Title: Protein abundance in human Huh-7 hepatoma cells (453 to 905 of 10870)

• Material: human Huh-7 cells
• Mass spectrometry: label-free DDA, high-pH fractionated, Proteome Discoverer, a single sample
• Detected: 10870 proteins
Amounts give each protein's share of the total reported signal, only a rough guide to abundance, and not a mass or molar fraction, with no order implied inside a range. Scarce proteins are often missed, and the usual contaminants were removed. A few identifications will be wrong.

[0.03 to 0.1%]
gene name,protein
A1CF,APOBEC1 complementation factor
ABCE1,ATP-binding cassette sub-family E member 1
ABCF1,ATP-binding cassette sub-family F member 1
ACAA2,"3-ketoacyl-CoA thiolase, mitochondrial"
ACACA,Acetyl-CoA carboxylase 1
ACIN1,Apoptotic chromatin condensation inducer in the nucleus
ACO2,"Aconitate hydratase, mitochondrial"
ACSL4,Long-chain-fatty-acid--CoA ligase 4
ADAR,Double-stranded RNA-specific adenosine deaminase
ADSS2,Adenylosuccinate synthetase isozyme 2
AFG3L2,Mitochondrial inner membrane m-AAA protease component AFG3L2
AGPS,"Alkyldihydroxyacetonephosphate synthase, peroxisomal"
AKR1A1,Aldo-keto reductase family 1 member A1
ALDH7A1,Alpha-aminoadipic semialdehyde dehydrogenase
ALYREF,THO complex subunit 4
ANP32A,Acidic leucine-rich nuclear phosphoprotein 32 family member A
ANP32B,Acidic leucine-rich nuclear phosphoprotein 32 family member B
ANXA1,Annexin A1
APMAP,Adipocyte plasma membrane-associated protein
ARF3,ADP-ribosylation factor 3
ARF4,ADP-ribosylation factor 4
ARPC2,Actin-related protein 2/3 complex subunit 2
ASNS,Asparagine synthetase [glutamine-hydrolyzing]
ATP5F1C,"ATP synthase F(1) complex subunit gamma, mitochondrial"
ATP6V1A,V-type proton ATPase catalytic subunit A
BAZ1A,Bromodomain adjacent to zinc finger domain protein 1A
BCAP31,B-cell receptor-associated protein 31
BCLAF1,Bcl-2-associated transcription factor 1
CACYBP,Calcyclin-binding protein
CAPRIN1,Caprin-1
CAPZA1,F-actin-capping protein subunit alpha-1
CCAR2,Cell cycle and apoptosis regulator protein 2
CDC37,Hsp90 co-chaperone Cdc37
CDK1,Cyclin-dependent kinase 1
CDV3,Protein CDV3 homolog
CEMIP2,Cell surface hyaluronidase CEMIP2
CHCHD3,MICOS complex subunit MIC19
CHD4,Chromodomain-helicase-DNA-binding protein 4
CHUK,Inhibitor of nuclear factor kappa-B kinase subunit alpha
CKAP5,Cytoskeleton-associated protein 5
CNDP2,Cytosolic non-specific dipeptidase
CNN3,Calponin-3
CNOT1,CCR4-NOT transcription complex subunit 1
CONT_sp,Gelsolin
COX4I1,"Cytochrome c oxidase subunit 4 isoform 1, mitochondrial"
CPNE1,Copine-1
CPNE3,Copine-3
CSNK2A1,Casein kinase II subunit alpha
CTTN,Src substrate cortactin
CYP27A1,"Sterol 26-hydroxylase, mitochondrial"
DBI,Acyl-CoA-binding protein
DCTN1,Dynactin subunit 1
DCTN2,Dynactin subunit 2
DDOST,Dolichyl-diphosphooligosaccharide--protein glycosyltransferase 48 kDa subunit
DDX46,Probable ATP-dependent RNA helicase DDX46
DHCR24,Delta(24)-sterol reductase
DLD,"Dihydrolipoyl dehydrogenase, mitochondrial"
DNA2,DNA replication ATP-dependent helicase/nuclease DNA2
DNAJA1,DnaJ homolog subfamily A member 1
DNM1L,Dynamin-1-like protein
DSP,Desmoplakin
EDC4,Enhancer of mRNA-decapping protein 4
EEA1,Early endosome antigen 1
EHD4,EH domain-containing protein 4
EIF2S1,Eukaryotic translation initiation factor 2 subunit 1
EIF2S2,Eukaryotic translation initiation factor 2 subunit 2
EIF3E,Eukaryotic translation initiation factor 3 subunit E
EIF3I,Eukaryotic translation initiation factor 3 subunit I
EIF3L,Eukaryotic translation initiation factor 3 subunit L
EIF4G2,Eukaryotic translation initiation factor 4 gamma 2
EIF5A,Eukaryotic translation initiation factor 5A-1
ELP1,Elongator complex protein 1
EML4,Echinoderm microtubule-associated protein-like 4
ENAH,Protein enabled homolog
EPHA2,Ephrin type-A receptor 2
ERH,Enhancer of rudimentary homolog
ERP44,Endoplasmic reticulum resident protein 44
ETF1,Eukaryotic peptide chain release factor subunit 1
FABP5,Fatty acid-binding protein 5
FADS2,Acyl-CoA 6-desaturase
FARSB,Phenylalanine--tRNA ligase beta subunit
FUBP3,Far upstream element-binding protein 3
GLDC,"Glycine dehydrogenase (decarboxylating), mitochondrial"
GLG1,Golgi apparatus protein 1
GOLGA3,Golgin subfamily A member 3
GOLGB1,Golgin subfamily B member 1
GRHPR,Glyoxylate reductase/hydroxypyruvate reductase
HDGF,Hepatoma-derived growth factor
HMGB2,High mobility group protein B2
HNRNPAB,Heterogeneous nuclear ribonucleoprotein A/B
HNRNPF,Heterogeneous nuclear ribonucleoprotein F
HNRNPH1,Heterogeneous nuclear ribonucleoprotein H
HNRNPR,Heterogeneous nuclear ribonucleoprotein R
HSD17B10,3-hydroxyacyl-CoA dehydrogenase type-2
IARS2,"Isoleucine--tRNA ligase, mitochondrial"
IDE,Insulin-degrading enzyme
IGF2R,Cation-independent mannose-6-phosphate receptor
ILF2,Interleukin enhancer-binding factor 2
IPO4,Importin-4
IPO7,Importin-7
KPNA2,Importin subunit alpha-1
LARP1,La-related protein 1
LETM1,Mitochondrial proton/calcium exchanger protein
LIMA1,LIM domain and actin-binding protein 1
LIN28B,Protein lin-28 homolog B
LMNB2,Lamin-B2
LMO7,LIM domain only protein 7
LONP1,"Lon protease homolog, mitochondrial"
LSS,Lanosterol synthase
MAPK1,Mitogen-activated protein kinase 1
MARCKS,Myristoylated alanine-rich C-kinase substrate
MTA2,Metastasis-associated protein MTA2
MYL12B,Myosin regulatory light chain 12B
MYO1B,Unconventional myosin-Ib
NAMPT,Nicotinamide phosphoribosyltransferase
NAP1L1,Nucleosome assembly protein 1-like 1
NASP,Nuclear autoantigenic sperm protein
NIPSNAP1,Protein NipSnap homolog 1
NPEPPS,Puromycin-sensitive aminopeptidase
NSF,Vesicle-fusing ATPase
NUMA1,Nuclear mitotic apparatus protein 1
NUP93,Nuclear pore complex protein Nup93
OLA1,Obg-like ATPase 1
OSBP,Oxysterol-binding protein 1
PABPC4,Polyadenylate-binding protein 4
PACSIN2,Protein kinase C and casein kinase substrate in neurons protein 2
PAK2,Serine/threonine-protein kinase PAK 2
PDHB,"Pyruvate dehydrogenase E1 component subunit beta, mitochondrial"
PEPD,Xaa-Pro dipeptidase
PGM3,Phosphoacetylglucosamine mutase
PLS3,Plastin-3
PNP,Purine nucleoside phosphorylase
PRDX3,"Thioredoxin-dependent peroxide reductase, mitochondrial"
PRDX4,Peroxiredoxin-4
PRDX5,"Peroxiredoxin-5, mitochondrial"
PREP,Prolyl endopeptidase
PROM1,Prominin-1
PSMA6,Proteasome subunit alpha type-6
PSMC3,26S proteasome regulatory subunit 6A
PSMC4,26S proteasome regulatory subunit 6B
PSMD1,26S proteasome non-ATPase regulatory subunit 1
PSMD13,26S proteasome non-ATPase regulatory subunit 13
PSMD3,26S proteasome non-ATPase regulatory subunit 3
PSME2,Proteasome activator complex subunit 2
PSPC1,Paraspeckle component 1
RAB14,Ras-related protein Rab-14
RAB1A,Ras-related protein Rab-1A
RAB1B,Ras-related protein Rab-1B
RAD23B,UV excision repair protein RAD23 homolog B
RANBP1,Ran-specific GTPase-activating protein
RCC2,Protein RCC2
RND3,Rho-related GTP-binding protein RhoE
RPL19,Large ribosomal subunit protein eL19
RPL38,Large ribosomal subunit protein eL38
RPL9,Large ribosomal subunit protein uL6
RPS15,Small ribosomal subunit protein uS19
RPS17,Small ribosomal subunit protein eS17
RPS7,Small ribosomal subunit protein eS7
RSL1D1,Ribosomal L1 domain-containing protein 1
S100A10,Protein S100-A10
S100A6,Protein S100-A6
SDHA,"Succinate dehydrogenase [ubiquinone] flavoprotein subunit, mitochondrial"
SEC16A,Protein transport protein Sec16A
SEC23A,Protein transport protein Sec23A
SEPTIN2,Septin-2
SERPINB1,Leukocyte elastase inhibitor
SF3A1,Splicing factor 3A subunit 1
SF3A3,Splicing factor 3A subunit 3
SLC25A1,"Tricarboxylate transport protein, mitochondrial"
SLC25A5,ADP/ATP translocase 2
SMC1A,Structural maintenance of chromosomes protein 1A
SMC3,Structural maintenance of chromosomes protein 3
SMC4,Structural maintenance of chromosomes protein 4
SMCHD1,Structural maintenance of chromosomes flexible hinge domain-containing protein 1
SNRPD2,Small nuclear ribonucleoprotein Sm D2
SNRPD3,Small nuclear ribonucleoprotein Sm D3
SPATS2L,SPATS2-like protein
SQSTM1,Sequestosome-1
SSRP1,FACT complex subunit SSRP1
ST13,Hsc70-interacting protein
STAT1,Signal transducer and activator of transcription 1-alpha/beta
STAU1,Double-stranded RNA-binding protein Staufen homolog 1
STRAP,Serine-threonine kinase receptor-associated protein
SUPT6H,Transcription elongation factor SPT6
TCAF1,TRPM8 channel-associated factor 1
TCOF1,Treacle protein
TFG,Protein TFG
THRAP3,Thyroid hormone receptor-associated protein 3
TJP1,Tight junction protein 1
TMEM109,Voltage-gated monoatomic cation channel TMEM109
TMPO,"Lamina-associated polypeptide 2, isoform alpha"
TOMM70,Mitochondrial import receptor subunit TOM70
TOP2A,DNA topoisomerase 2-alpha
TPM4,Tropomyosin alpha-4 chain
TPP2,Tripeptidyl-peptidase 2
TPT1,Translationally-controlled tumor protein
TRAP1,"Heat shock protein 75 kDa, mitochondrial"
TRIM4,E3 ubiquitin-protein ligase TRIM4
TUBA1C,Tubulin alpha-1C chain
TXNRD1,"Thioredoxin reductase 1, cytoplasmic"
UBA2,SUMO-activating enzyme subunit 2
UBE2N,Ubiquitin-conjugating enzyme E2 N
UQCRC2,"Cytochrome b-c1 complex subunit 2, mitochondrial"
UTRN,Utrophin
VAPA,Vesicle-associated membrane protein-associated protein A
VAT1,Synaptic vesicle membrane protein VAT-1 homolog
VPS35,Vacuolar protein sorting-associated protein 35
YBX1,Y-box-binding protein 1
YWHAH,14-3-3 protein eta
YWHAQ,14-3-3 protein theta

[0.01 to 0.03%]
gene,protein
ACAA1,"3-ketoacyl-CoA thiolase, peroxisomal"
ACADVL,"Very long-chain specific acyl-CoA dehydrogenase, mitochondrial"
ACAT1,"Acetyl-CoA acetyltransferase, mitochondrial"
ACOT7,Cytosolic acyl coenzyme A thioester hydrolase
ACTR2,Actin-related protein 2
ADD1,Alpha-adducin
ADSL,Adenylosuccinate lyase
AFDN,Afadin
AHSA1,Activator of 90 kDa heat shock protein ATPase homolog 1
AIMP1,Aminoacyl tRNA synthase complex-interacting multifunctional protein 1
AK4,"Adenylate kinase 4, mitochondrial"
ALDH3A2,Aldehyde dehydrogenase family 3 member A2
ANXA7,Annexin A7
AP1B1,AP-1 complex subunit beta-1
AP2A1,AP-2 complex subunit alpha-1
AP2B1,AP-2 complex subunit beta
API5,Apoptosis inhibitor 5
APLP2,Amyloid beta precursor like protein 2
ARID3A,AT-rich interactive domain-containing protein 3A
ARL3,ADP-ribosylation factor-like protein 3
ATP13A1,Endoplasmic reticulum transmembrane helix translocase
ATP1B3,Sodium/potassium-transporting ATPase subunit beta-3
ATP2B1,Plasma membrane calcium-transporting ATPase 1
ATXN2L,Ataxin-2-like protein
BLMH,Bleomycin hydrolase
BPNT1,"3'(2'),5'-bisphosphate nucleotidase 1"
BSG,Basigin
BTF3,Transcription factor BTF3
BUB3,Mitotic checkpoint protein BUB3
CAD,Multifunctional protein CAD
CAPG,Macrophage-capping protein
CCDC47,PAT complex subunit CCDC47
CCDC86,Coiled-coil domain-containing protein 86
CDC5L,Cell division cycle 5-like protein
CHORDC1,Cysteine and histidine-rich domain-containing protein 1
CLUH,Clustered mitochondria protein homolog
CMPK1,UMP-CMP kinase
CPD,Carboxypeptidase D
CPSF6,Cleavage and polyadenylation specificity factor subunit 6
CSRP2,Cysteine and glycine-rich protein 2
CTNNB1,Catenin beta-1
CTPS1,CTP synthase 1
CWC27,Spliceosome-associated protein CWC27 homolog
CYCS,Cytochrome c
CYP51A1,Lanosterol 14-alpha demethylase
DDX18,ATP-dependent RNA helicase DDX18
DDX23,Probable ATP-dependent RNA helicase DDX23
DDX3X,ATP-dependent RNA helicase DDX3X
DDX42,ATP-dependent RNA helicase DDX42
DEK,Protein DEK
DEPDC7,DEP domain-containing protein 7
DHCR7,7-dehydrocholesterol reductase
DHX30,ATP-dependent RNA helicase DHX30
DIAPH1,Protein diaphanous homolog 1
DLST,"Dihydrolipoyllysine-residue succinyltransferase component of 2-oxoglutarate dehydrogenase complex, mitochondrial"
DNAJC7,DnaJ homolog subfamily C member 7
DNMT1,DNA (cytosine-5)-methyltransferase 1
DRG1,Developmentally-regulated GTP-binding protein 1
DST,Dystonin
DYNC1LI1,Cytoplasmic dynein 1 light intermediate chain 1
DYNLL1,"Dynein light chain 1, cytoplasmic"
EBNA1BP2,Probable rRNA-processing protein EBP2
ECHS1,"Enoyl-CoA hydratase, mitochondrial"
ECI1,"Enoyl-CoA delta isomerase 1, mitochondrial"
ECPAS,Proteasome adapter and scaffold protein ECM29
EHD1,EH domain-containing protein 1
EIF3D,Eukaryotic translation initiation factor 3 subunit D
EIF3F,Eukaryotic translation initiation factor 3 subunit F
EIF3G,Eukaryotic translation initiation factor 3 subunit G
EIF4A2,Eukaryotic initiation factor 4A-II
EIF4B,Eukaryotic translation initiation factor 4B
EIF5,Eukaryotic translation initiation factor 5
EIF6,Eukaryotic translation initiation factor 6
EWSR1,RNA-binding protein EWS
EXOSC10,Exosome complex component 10
FAU,Ubiquitin-like FUBI-ribosomal protein eS30 fusion protein
FERMT2,Fermitin family homolog 2
FLOT1,Flotillin-1
FTSJ3,pre-rRNA 2'-O-ribose RNA methyltransferase FTSJ3
G3BP2,Ras GTPase-activating protein-binding protein 2
GATM,"Glycine amidinotransferase, mitochondrial"
GBF1,Golgi-specific brefeldin A-resistance guanine nucleotide exchange factor 1
GEMIN5,Gem-associated protein 5
GFM1,"Elongation factor G, mitochondrial"
GLOD4,Glyoxalase domain-containing protein 4
GLS,"Glutaminase kidney isoform, mitochondrial"
GMPS,GMP synthase [glutamine-hydrolyzing]
GOLGA4,Golgin subfamily A member 4
GPC3,Glypican-3
H1-1,Histone H1.1
HCFC1,Host cell factor 1
HECTD1,E3 ubiquitin-protein ligase HECTD1
HINT1,Adenosine 5'-monophosphoramidase HINT1
HNRNPUL2,Heterogeneous nuclear ribonucleoprotein U-like protein 2
HP1BP3,Heterochromatin protein 1-binding protein 3
HSD17B11,Estradiol 17-beta-dehydrogenase 11
HSDL2,Hydroxysteroid dehydrogenase-like protein 2
ICAM1,Intercellular adhesion molecule 1
IDH3A,"Isocitrate dehydrogenase [NAD] subunit alpha, mitochondrial"
IGF2BP3,Insulin-like growth factor 2 mRNA-binding protein 3
ILK,Scaffold protein ILK
IQGAP2,Ras GTPase-activating-like protein IQGAP2
IRGQ,Immunity-related GTPase family Q protein
KDM2A,Lysine-specific demethylase 2A
LAMB1,Laminin subunit beta-1
LPP,Lipoma-preferred partner
LRPAP1,Alpha-2-macroglobulin receptor-associated protein
LTA4H,Leukotriene A-4 hydrolase
MACROH2A1,Core histone macro-H2A.1
MAP1B,Microtubule-associated protein 1B
MAVS,Mitochondrial antiviral-signaling protein
MCCC2,"Methylcrotonoyl-CoA carboxylase beta chain, mitochondrial"
MDC1,Mediator of DNA damage checkpoint protein 1
MDN1,Midasin
MOV10,Helicase MOV-10
MPST,3-mercaptopyruvate sulfurtransferase
MTCH2,Mitochondrial carrier homolog 2
MTDH,Protein LYRIC
MTHFD1L,"Monofunctional C1-tetrahydrofolate synthase, mitochondrial"
MTREX,Exosome RNA helicase MTR4
MVD,Diphosphomevalonate decarboxylase
MYO18A,Unconventional myosin-XVIIIa
MYO1C,Unconventional myosin-Ic
MYO6,Unconventional myosin-VI
NAA15,"N-alpha-acetyltransferase 15, NatA auxiliary subunit"
NAPA,Alpha-soluble NSF attachment protein
NDUFS1,"NADH-ubiquinone oxidoreductase 75 kDa subunit, mitochondrial"
NLN,"Neurolysin, mitochondrial"
NOP58,Nucleolar protein 58
NSUN2,RNA cytosine C(5)-methyltransferase NSUN2
NUDT21,Cleavage and polyadenylation specificity factor subunit 5
NUP153,Nuclear pore complex protein Nup153
NUP205,Nuclear pore complex protein Nup205
NUP214,Nuclear pore complex protein Nup214
NUP98,Nuclear pore complex protein Nup98-Nup96
NUTF2,Nuclear transport factor 2
OAT,"Ornithine aminotransferase, mitochondrial"
PAFAH1B1,Platelet-activating factor acetylhydrolase IB subunit beta
PAFAH1B3,Platelet-activating factor acetylhydrolase IB subunit alpha1
PAIP1,Polyadenylate-binding protein-interacting protein 1
PCMT1,Protein-L-isoaspartate(D-aspartate) O-methyltransferase
PDCD11,Protein RRP5 homolog
PDHA1,"Pyruvate dehydrogenase E1 component subunit alpha, somatic form, mitochondrial"
PDXDC1,Pyridoxal-dependent decarboxylase domain-containing protein 1
PEG10,Retrotransposon-derived protein PEG10
PFKL,"ATP-dependent 6-phosphofructokinase, liver type"
PFKM,"ATP-dependent 6-phosphofructokinase, muscle type"
PGM1,Phosphoglucomutase-1
PITPNB,Phosphatidylinositol transfer protein beta isoform
PLOD3,Multifunctional procollagen lysine hydroxylase and glycosyltransferase LH3
PMPCB,Mitochondrial-processing peptidase subunit beta
POLR2A,DNA-directed RNA polymerase II subunit RPB1
POLR2B,DNA-directed RNA polymerase II subunit RPB2
PON2,Serum paraoxonase/arylesterase 2
PPM1G,Protein phosphatase 1G
PPP1CA,Serine/threonine-protein phosphatase PP1-alpha catalytic subunit
PPP1R12A,Protein phosphatase 1 regulatory subunit 12A
PPP6R3,Serine/threonine-protein phosphatase 6 regulatory subunit 3
PRMT5,Protein arginine N-methyltransferase 5
PRPF6,Pre-mRNA-processing factor 6
PRRC2C,Protein PRRC2C
PSMA2,Proteasome subunit alpha type-2
PSMA3,Proteasome subunit alpha type-3
PSMA4,Proteasome subunit alpha type-4
PSMB5,Proteasome subunit beta type-5
PSMD12,26S proteasome non-ATPase regulatory subunit 12
PSMD4,26S proteasome non-ATPase regulatory subunit 4
PSMD6,26S proteasome non-ATPase regulatory subunit 6
PSME3,Proteasome activator complex subunit 3
PTGR1,Prostaglandin reductase 1
PTMS,Parathymosin
PTPN11,Tyrosine-protein phosphatase non-receptor type 11
PUF60,Poly(U)-binding-splicing factor PUF60
PYGL,"Glycogen phosphorylase, liver form"
QDPR,Dihydropteridine reductase
QPRT,Nicotinate-nucleotide pyrophosphorylase [carboxylating]
RBBP4,Histone-binding protein RBBP4
RBBP7,Histone-binding protein RBBP7
RBM39,RNA-binding protein 39
RBMX,"RNA-binding motif protein, X chromosome"
RCC1,Regulator of chromosome condensation
RPL29,Large ribosomal subunit protein eL29
RPL30,Large ribosomal subunit protein eL30
RPS24,Small ribosomal subunit protein eS24
RRP12,RRP12-like protein
SAE1,SUMO-activating enzyme subunit 1
SARNP,SAP domain-containing ribonucleoprotein
SART3,"Spliceosome associated factor 3, U4/U6 recycling protein"
SCAMP3,Secretory carrier-associated membrane protein 3
SEC22B,Vesicle-trafficking protein SEC22b
SEC24D,Protein transport protein Sec24D
SEPTIN7,Septin-7
SKP1,S-phase kinase-associated protein 1
SLC25A13,"Electrogenic aspartate/glutamate antiporter SLC25A13, mitochondrial"
SMC2,Structural maintenance of chromosomes protein 2
SMTN,Smoothelin
SNRPA1,U2 small nuclear ribonucleoprotein A'
SNRPB,Small nuclear ribonucleoprotein-associated proteins B and B'
SOD2,"Superoxide dismutase [Mn], mitochondrial"
SON,Protein SON
SPR,Sepiapterin reductase
SRI,Sorcin
SRM,Spermidine synthase
SRP14,Signal recognition particle 14 kDa protein
SRPRB,Signal recognition particle receptor subunit beta
SRRT,Serrate RNA effector molecule homolog
SRSF2,Serine/arginine-rich splicing factor 2
SRSF3,Serine/arginine-rich splicing factor 3
SRSF7,Serine/arginine-rich splicing factor 7
STMN1,Stathmin
STOM,Stomatin
STOML2,"Stomatin-like protein 2, mitochondrial"
STRN3,Striatin-3
STT3A,Dolichyl-diphosphooligosaccharide--protein glycosyltransferase subunit STT3A
SUB1,Activated RNA polymerase II transcriptional coactivator p15
SUGP2,SURP and G-patch domain-containing protein 2
SUGT1,Protein SGT1 homolog
SUPT16H,FACT complex subunit SPT16
SUPT5H,Transcription elongation factor SPT5
TCERG1,Transcription elongation regulator 1
TECR,Very-long-chain enoyl-CoA reductase
TFAM,"Transcription factor A, mitochondrial"
THOC6,THO complex subunit 6
TIMM44,Mitochondrial import inner membrane translocase subunit TIM44
TMX1,Thioredoxin-related transmembrane protein 1
TMX2,Thioredoxin-related transmembrane protein 2
TNS3,Tensin-3
TPD52L2,Tumor protein D54
TRAPPC1,Trafficking protein particle complex subunit 1
TRRAP,Transformation/transcription domain-associated protein
TTLL12,Tubulin--tyrosine ligase-like protein 12
UBA6,Ubiquitin-like modifier-activating enzyme 6
UBE2K,Ubiquitin-conjugating enzyme E2 K
UBE2M,NEDD8-conjugating enzyme Ubc12
UCHL1,Ubiquitin carboxyl-terminal hydrolase isozyme L1
UCHL3,Ubiquitin carboxyl-terminal hydrolase isozyme L3
UMPS,Uridine 5'-monophosphate synthase
UQCRC1,"Cytochrome b-c1 complex subunit 1, mitochondrial"
USP7,Ubiquitin carboxyl-terminal hydrolase 7
WARS1,"Tryptophan--tRNA ligase, cytoplasmic"
YWHAG,14-3-3 protein gamma
ZC3HAV1,Zinc finger CCCH-type antiviral protein 1
ZNF579,Zinc finger protein 579